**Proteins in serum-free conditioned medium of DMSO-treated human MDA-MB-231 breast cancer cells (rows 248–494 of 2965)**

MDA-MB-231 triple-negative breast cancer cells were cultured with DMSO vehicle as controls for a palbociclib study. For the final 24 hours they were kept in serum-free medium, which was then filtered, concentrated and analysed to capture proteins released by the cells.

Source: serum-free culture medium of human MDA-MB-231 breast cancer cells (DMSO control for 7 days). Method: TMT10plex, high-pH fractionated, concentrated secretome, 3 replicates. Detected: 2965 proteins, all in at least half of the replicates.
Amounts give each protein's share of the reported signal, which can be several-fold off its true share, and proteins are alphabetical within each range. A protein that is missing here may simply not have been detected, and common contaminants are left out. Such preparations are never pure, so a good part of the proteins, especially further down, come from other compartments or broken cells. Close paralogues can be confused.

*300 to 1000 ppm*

| symbol | name | annotated in |
| --- | --- | --- |
| ABCE1 | ATP-binding cassette sub-family E member 1 | cytoplasm and mitochondrion |
| ACO1 | Cytoplasmic aconitate hydratase | cytoplasm and cytosol |
| ACTC1 | Actin, alpha cardiac muscle 1 | cytoplasm and cytoskeleton |
| ACTL6A | Actin-like protein 6A | nucleus |
| ACTR2 | Actin-related protein 2 | cytoplasm and cytoskeleton |
| ACTR3 | Actin-related protein 3 | cytoplasm and cytoskeleton |
| ADAM10 | Disintegrin and metalloproteinase domain-containing protein 10 | cell membrane and Golgi |
| ADH5 | Alcohol dehydrogenase class-3 | cytoplasm |
| ADK | Adenosine kinase | nucleus and cytoplasm |
| ADSS2 | Adenylosuccinate synthetase isozyme 2 | cytoplasm and mitochondrion |
| AGL | Glycogen debranching enzyme | cytoplasm |
| AHSA1 | Activator of 90 kDa heat shock protein ATPase homolog 1 | cytoplasm and cytosol |
| AKR1B1 | Aldo-keto reductase family 1 member B1 | cytoplasm |
| ALDH7A1 | Alpha-aminoadipic semialdehyde dehydrogenase | cytoplasm and cytosol |
| ALDH9A1 | 4-trimethylaminobutyraldehyde dehydrogenase | cytoplasm and cytosol |
| ANXA5 | Annexin A5 |  |
| AP2B1 | AP-2 complex subunit beta | cell membrane and membrane |
| ARCN1 | Coatomer subunit delta | cytoplasm and Golgi |
| ARHGDIA | Rho GDP-dissociation inhibitor 1 | cytoplasm |
| AXL | Tyrosine-protein kinase receptor UFO | cell membrane |
| B2M | Beta-2-microglobulin | secreted and cell surface |
| BLMH | Bleomycin hydrolase | cytoplasm and cytoplasmic granule |
| BTD | Biotinidase | secreted and extracellular space |
| C1R | Complement C1r subcomponent | secreted and cell surface |
| CACYBP | Calcyclin-binding protein | nucleus and cytoplasm |
| CALU | Calumenin | endoplasmic reticulum and Golgi |
| CAND1 | Cullin-associated NEDD8-dissociated protein 1 | cytoplasm and nucleus |
| CANT1 | Soluble calcium-activated nucleotidase 1 | endoplasmic reticulum and Golgi |
| CAPN1 | Calpain-1 catalytic subunit | cytoplasm and cell membrane |
| CAPN2 | Calpain-2 catalytic subunit | cytoplasm and cell membrane |
| CAST | Calpastatin |  |
| CCN3 | CCN family member 3 | secreted and cytoplasm |
| CD55 | Complement decay-accelerating factor | cell membrane and secreted |
| CDH11 | Cadherin-11 | cell membrane |
| CDH4 | Cadherin-4 | cell membrane |
| CLEC3B | Tetranectin | secreted |
| CLU | Clusterin | secreted and cytoplasm |
| COL1A1 | Collagen alpha-1(I) chain | secreted and extracellular space |
| COL1A2 | Collagen alpha-2(I) chain | secreted and extracellular space |
| COL4A2 | Collagen alpha-2(IV) chain | secreted and extracellular space |
| COL5A1 | Collagen alpha-1(V) chain | secreted and extracellular space |
| COMP | Cartilage oligomeric matrix protein | secreted and extracellular space |
| COPA | Coatomer subunit alpha | cytoplasm and Golgi |
| COPB1 | Coatomer subunit beta | cytoplasm and Golgi |
| COPB2 | Coatomer subunit beta' | cytoplasm and cytosol |
| COPG1 | Coatomer subunit gamma-1 | cytoplasm and Golgi |
| CPA4 | Carboxypeptidase A4 | secreted |
| CPE | Carboxypeptidase E | cytoplasmic vesicle and secretory vesicle |
| CPVL | Probable serine carboxypeptidase CPVL |  |
| CSDE1 | Cold shock domain-containing protein E1 | cytoplasm and stress granule |
| CSF1 | Macrophage colony-stimulating factor 1 | cell membrane and secreted |
| CST3 | Cystatin-C | secreted |
| CTSA | Lysosomal protective protein | lysosome |
| CTSB | Cathepsin B | lysosome and melanosome |
| CTTN | Src substrate cortactin | cytoplasm and cytoskeleton |
| DARS1 | Aspartate--tRNA ligase, cytoplasmic | cytoplasm and cytosol |
| DCTN1 | Dynactin subunit 1 | cytoplasm and cytoskeleton |
| DCTN2 | Dynactin subunit 2 | cytoplasm and cytoskeleton |
| DDX1 | ATP-dependent RNA helicase DDX1 | nucleus and cytoplasm |
| DHX15 | ATP-dependent RNA helicase DHX15 | nucleus and nucleolus |
| DHX9 | ATP-dependent RNA helicase A | nucleus and nucleoplasm |
| DNAJB11 | DnaJ homolog subfamily B member 11 | endoplasmic reticulum |
| DSTN | Destrin |  |
| DUT | Deoxyuridine 5'-triphosphate nucleotidohydrolase, mitochondrial | nucleus and mitochondrion |
| EDF1 | Endothelial differentiation-related factor 1 | cytoplasm and nucleus |
| EEF1B2 | Elongation factor 1-beta |  |
| EIF2S1 | Eukaryotic translation initiation factor 2 subunit 1 | cytoplasm and stress granule |
| EIF3B | Eukaryotic translation initiation factor 3 subunit B | cytoplasm and stress granule |
| EIF4A1 | Eukaryotic initiation factor 4A-I | cytoplasm and perinuclear region |
| EIF4G1 | Eukaryotic translation initiation factor 4 gamma 1 | cytoplasm and nucleus |
| ENPP1 | Ectonucleotide pyrophosphatase/phosphodiesterase family member 1 | cell membrane and basolateral cell membrane |
| ERO1A | ERO1-like protein alpha | endoplasmic reticulum and Golgi |
| ERP29 | Endoplasmic reticulum resident protein 29 | endoplasmic reticulum and melanosome |
| ETF1 | Eukaryotic peptide chain release factor subunit 1 | cytoplasm |
| EXT1 | Exostosin-1 | Golgi and endoplasmic reticulum |
| FARSB | Phenylalanine--tRNA ligase beta subunit | cytoplasm |
| FBLN1 | Fibulin-1 | secreted and extracellular space |
| FKBP4 | Peptidyl-prolyl cis-trans isomerase FKBP4 | cytoplasm and cytosol |
| FRAS1 | Extracellular matrix organizing protein FRAS1 | cell membrane |
| FTH1 | Ferritin heavy chain | cytoplasm and lysosome |
| FTL | Ferritin light chain | cytoplasmic vesicle and autophagosome |
| FUCA1 | Tissue alpha-L-fucosidase | lysosome |
| GAA | Lysosomal alpha-glucosidase | lysosome |
| GALNT10 | Polypeptide N-acetylgalactosaminyltransferase 10 | Golgi |
| GBE1 | 1,4-alpha-glucan-branching enzyme |  |
| GDI1 | Rab GDP dissociation inhibitor alpha | cytoplasm and Golgi |
| GFPT1 | Glutamine--fructose-6-phosphate aminotransferase [isomerizing] 1 |  |
| GLO1 | Lactoylglutathione lyase |  |
| GLOD4 | Glyoxalase domain-containing protein 4 | mitochondrion |
| GLRX3 | Glutaredoxin-3 | cytoplasm and cytosol |
| GMPS | GMP synthase [glutamine-hydrolyzing] | cytoplasm and cytosol |
| GOT1 | Aspartate aminotransferase, cytoplasmic | cytoplasm |
| GOT2 | Aspartate aminotransferase, mitochondrial | mitochondrion and cell membrane |
| GSS | Glutathione synthetase |  |
| GSTO1 | Glutathione S-transferase omega-1 | cytoplasm and cytosol |
| GSTP1 | Glutathione S-transferase P | cytoplasm and mitochondrion |
| HDGF | Hepatoma-derived growth factor | nucleus and cytoplasm |
| HEXA | Beta-hexosaminidase subunit alpha | lysosome |
| HK1 | Hexokinase-1 | mitochondrion and cytoplasm |
| HNRNPC | Heterogeneous nuclear ribonucleoproteins C1/C2 | nucleus |
| HNRNPD | Heterogeneous nuclear ribonucleoprotein D0 | nucleus and cytoplasm |
| HNRNPL | Heterogeneous nuclear ribonucleoprotein L | nucleus and nucleoplasm |
| HNRNPM | Heterogeneous nuclear ribonucleoprotein M | nucleus and nucleolus |
| HPRT1 | Hypoxanthine-guanine phosphoribosyltransferase | cytoplasm |
| HS3ST1 | Heparan sulfate glucosamine 3-O-sulfotransferase 1 | Golgi |
| HSPA4L | Heat shock 70 kDa protein 4L | cytoplasm and nucleus |
| HSPA9 | Stress-70 protein, mitochondrial | mitochondrion and nucleus |
| HSPB1 | Heat shock protein beta-1 | cytoplasm and nucleus |
| IDE | Insulin-degrading enzyme | cytoplasm and cytosol |
| ITGA2 | Integrin alpha-2 | membrane |
| ITGB1 | Integrin beta-1 | cell membrane and cell projection |
| KHSRP | Far upstream element-binding protein 2 | nucleus and cytoplasm |
| KRT18 | Keratin, type I cytoskeletal 18 | nucleus and cytoplasm |
| KRT8 | Keratin, type II cytoskeletal 8 | cytoplasm and nucleus |
| LAMB3 | Laminin subunit beta-3 | secreted and extracellular space |
| LMAN2 | Vesicular integral-membrane protein VIP36 | endoplasmic reticulum and Golgi |
| LMNB1 | Lamin-B1 | nucleus |
| LTBP1 | Latent-transforming growth factor beta-binding protein 1 | secreted and extracellular space |
| LTBP4 | Latent-transforming growth factor beta-binding protein 4 | secreted and extracellular space |
| MACF1 | Microtubule-actin cross-linking factor 1, isoforms 1/2/3/4/5 | cytoplasm and cytoskeleton |
| MAPRE1 | Microtubule-associated protein RP/EB family member 1 | cytoplasm and cytoskeleton |
| MARCKS | Myristoylated alanine-rich C-kinase substrate | cell membrane and cytoplasm |
| MARS1 | Methionine--tRNA ligase, cytoplasmic | cytoplasm and cytosol |
| MDH2 | Malate dehydrogenase, mitochondrial | mitochondrion |
| MET | Hepatocyte growth factor receptor | membrane and secreted |
| MFGE8 | Lactadherin | membrane and secreted |
| MMP14 | Matrix metalloproteinase-14 | cell membrane and melanosome |
| MSLN | Mesothelin | cell membrane and Golgi |
| MT2A | Metallothionein-2 |  |
| NAA15 | N-alpha-acetyltransferase 15, NatA auxiliary subunit | cytoplasm and nucleus |
| NASP | Nuclear autoantigenic sperm protein | cytoplasm and nucleus |
| NIBAN2 | Protein Niban 2 | cytoplasm and cytosol |
| NPM1 | Nucleophosmin | nucleus and nucleolus |
| NSFL1C | NSFL1 cofactor p47 | nucleus and Golgi |
| NT5E | 5'-nucleotidase | cell membrane |
| NUMA1 | Nuclear mitotic apparatus protein 1 | nucleus and nucleoplasm |
| OLA1 | Obg-like ATPase 1 | cytoplasm and nucleus |
| PABPC1 | Polyadenylate-binding protein 1 | cytoplasm and stress granule |
| PAFAH1B1 | Platelet-activating factor acetylhydrolase IB subunit beta | cytoplasm and cytoskeleton |
| PAICS | Bifunctional phosphoribosylaminoimidazole carboxylase/phosphoribosylaminoimidazole succinocarboxamide synthetase |  |
| PAK2 | Serine/threonine-protein kinase PAK 2 | cytoplasm and nucleus |
| PAM | Peptidyl-glycine alpha-amidating monooxygenase | cytoplasmic vesicle and secretory vesicle membrane |
| PARK7 | Parkinson disease protein 7 | cell membrane and cytoplasm |
| PARP1 | Poly [ADP-ribose] polymerase 1 | chromosome and nucleus |
| PCMT1 | Protein-L-isoaspartate(D-aspartate) O-methyltransferase | cytoplasm and cytosol |
| PDIA4 | Protein disulfide-isomerase A4 | endoplasmic reticulum and melanosome |
| PDLIM1 | PDZ and LIM domain protein 1 | cytoplasm and cytoskeleton |
| PDLIM5 | PDZ and LIM domain protein 5 | postsynaptic density and presynapse |
| PEBP1 | Phosphatidylethanolamine-binding protein 1 | cytoplasm |
| PFAS | Phosphoribosylformylglycinamidine synthase | cytoplasm |
| PFDN6 | Prefoldin subunit 6 |  |
| PFKP | ATP-dependent 6-phosphofructokinase, platelet type | cytoplasm |
| PGM2 | Phosphopentomutase | cytoplasm and cytosol |
| PLBD2 | Putative phospholipase B-like 2 | lysosome |
| PLOD2 | Procollagen-lysine,2-oxoglutarate 5-dioxygenase 2 | rough endoplasmic reticulum membrane |
| PLOD3 | Multifunctional procollagen lysine hydroxylase and glycosyltransferase LH3 | rough endoplasmic reticulum and endoplasmic reticulum |
| POSTN | Periostin | Golgi and secreted |
| PPA1 | Inorganic pyrophosphatase | cytoplasm |
| PRDX6 | Peroxiredoxin-6 | cytoplasm and lysosome |
| PRMT5 | Protein arginine N-methyltransferase 5 | cytoplasm and nucleus |
| PROS1 | Vitamin K-dependent protein S | secreted |
| PRSS23 | Serine protease 23 | secreted |
| PSAT1 | Phosphoserine aminotransferase |  |
| PSMA1 | Proteasome subunit alpha type-1 | cytoplasm and nucleus |
| PSMA3 | Proteasome subunit alpha type-3 | cytoplasm and nucleus |
| PSMA6 | Proteasome subunit alpha type-6 | cytoplasm and nucleus |
| PSMA7 | Proteasome subunit alpha type-7 | cytoplasm and nucleus |
| PSMC1 | 26S proteasome regulatory subunit 4 | cytoplasm and nucleus |
| PSMC2 | 26S proteasome regulatory subunit 7 | cytoplasm |
| PSMC6 | 26S proteasome regulatory subunit 10B | cytoplasm and nucleus |
| PSMD1 | 26S proteasome non-ATPase regulatory subunit 1 |  |
| PSMD11 | 26S proteasome non-ATPase regulatory subunit 11 | nucleus and cytoplasm |
| PSMD12 | 26S proteasome non-ATPase regulatory subunit 12 |  |
| PSMD13 | 26S proteasome non-ATPase regulatory subunit 13 |  |
| PSMD3 | 26S proteasome non-ATPase regulatory subunit 3 |  |
| PSMD6 | 26S proteasome non-ATPase regulatory subunit 6 |  |
| PTK7 | Inactive tyrosine-protein kinase 7 | membrane and cell junction |
| PTPN11 | Tyrosine-protein phosphatase non-receptor type 11 | cytoplasm and nucleus |
| PTPRS | Receptor-type tyrosine-protein phosphatase S | cell membrane and cell projection |
| PTX3 | Pentraxin-related protein PTX3 | secreted |
| RAN | GTP-binding nuclear protein Ran | nucleus and cytoplasm |
| RANBP1 | Ran-specific GTPase-activating protein |  |
| RARS1 | Arginine--tRNA ligase, cytoplasmic | cytoplasm and cytosol |
| RCN1 | Reticulocalbin-1 | endoplasmic reticulum |
| RDX | Radixin | cell membrane and cytoplasm |
| RNASET2 | Ribonuclease T2 | secreted and lysosome |
| RNPEP | Aminopeptidase B | secreted |
| RO60 | RNA-binding protein RO60 | cytoplasm |
| ROBO1 | Roundabout homolog 1 | cell membrane and cell projection |
| ROCK2 | Rho-associated protein kinase 2 | cytoplasm and cell membrane |
| RPA1 | Replication protein A 70 kDa DNA-binding subunit | nucleus and pml body |
| RPL3 | Large ribosomal subunit protein uL3 | nucleus and nucleolus |
| RPL6 | Large ribosomal subunit protein eL6 | cytoplasm and cytosol |
| RPL7 | Large ribosomal subunit protein uL30 | cytoplasm |
| RPS16 | Small ribosomal subunit protein uS9 | cytoplasm and nucleus |
| RPS18 | Small ribosomal subunit protein uS13 | cytoplasm |
| RPS19 | Small ribosomal subunit protein eS19 | cytoplasm and nucleus |
| RPS2 | Small ribosomal subunit protein uS5 | cytoplasm and nucleus |
| RPS3 | Small ribosomal subunit protein uS3 | cytoplasm and nucleus |
| RPS3A | Small ribosomal subunit protein eS1 | cytoplasm and nucleus |
| RPS9 | Small ribosomal subunit protein uS4 | cytoplasm and nucleus |
| RPSA | Small ribosomal subunit protein uS2 | cell membrane and cytoplasm |
| RTCB | RNA-splicing ligase RtcB homolog | nucleus and cytoplasm |
| RTRAF | RNA transcription, translation and transport factor protein | nucleus and cytoplasm |
| S100A11 | Protein S100-A11 | cytoplasm and nucleus |
| SARS1 | Serine--tRNA ligase, cytoplasmic | cytoplasm and nucleus |
| SBDS | Ribosome maturation protein SBDS | cytoplasm and nucleus |
| SCG2 | Secretogranin-2 | secreted |
| SCRN1 | Secernin-1 | cytoplasm |
| SDC4 | Syndecan-4 | membrane and secreted |
| SERPINB1 | Leukocyte elastase inhibitor | secreted and cytoplasm |
| SERPINE2 | Glia-derived nexin | secreted and extracellular space |
| SERPINF1 | Pigment epithelium-derived factor | secreted and melanosome |
| SFN | 14-3-3 protein sigma | cytoplasm and nucleus |
| SFPQ | Splicing factor, proline- and glutamine-rich | nucleus and cytoplasm |
| SLC3A2 | Amino acid transporter heavy chain SLC3A2 | apical cell membrane and cell membrane |
| SOD1 | Superoxide dismutase [Cu-Zn] | cytoplasm and nucleus |
| SPARC | SPARC | secreted and extracellular space |
| SSB | Lupus La protein | nucleus |
| STRAP | Serine-threonine kinase receptor-associated protein | cytoplasm and nucleus |
| TBCA | Tubulin-specific chaperone A | cytoplasm and cytoskeleton |
| TFPI | Tissue factor pathway inhibitor | secreted and microsome membrane |
| TGFB2 | Transforming growth factor beta-2 proprotein | secreted and extracellular space |
| TGFBI | Transforming growth factor-beta-induced protein ig-h3 | secreted and extracellular space |
| TINAGL1 | Tubulointerstitial nephritis antigen-like | secreted |
| TNFRSF11B | Tumor necrosis factor receptor superfamily member 11B | secreted |
| TNFRSF21 | Tumor necrosis factor receptor superfamily member 21 | cell membrane |
| TOMM34 | Mitochondrial import receptor subunit TOM34 | cytoplasm and mitochondrion |
| TPD52L2 | Tumor protein D54 |  |
| TPM4 | Tropomyosin alpha-4 chain | cytoplasm and cytoskeleton |
| TPT1 | Translationally-controlled tumor protein | cytoplasm |
| TRIM28 | Transcription intermediary factor 1-beta | nucleus |
| TUBA4A | Tubulin alpha-4A chain | cytoplasm and cytoskeleton |
| TXLNA | Alpha-taxilin |  |
| TXN | Thioredoxin | nucleus and cytoplasm |
| TXNDC5 | Thioredoxin domain-containing protein 5 | endoplasmic reticulum |
| UAP1 | UDP-N-acetylhexosamine pyrophosphorylase | cytoplasm and cytosol |
| USP5 | Ubiquitin carboxyl-terminal hydrolase 5 | cytoplasm and stress granule |
| VARS1 | Valine--tRNA ligase |  |
| VBP1 | Prefoldin subunit 3 | cytoplasm and nucleus |
| VEGFC | Vascular endothelial growth factor C | secreted |
| VPS35 | Vacuolar protein sorting-associated protein 35 | cytoplasm and membrane |
| WARS1 | Tryptophan--tRNA ligase, cytoplasmic | cytoplasm |
| XPNPEP1 | Xaa-Pro aminopeptidase 1 | cytoplasm and cytosol |
| XPOT | Exportin-T | nucleus and cytoplasm |
| YWHAB | 14-3-3 protein beta/alpha | cytoplasm and melanosome |
| YWHAH | 14-3-3 protein eta |  |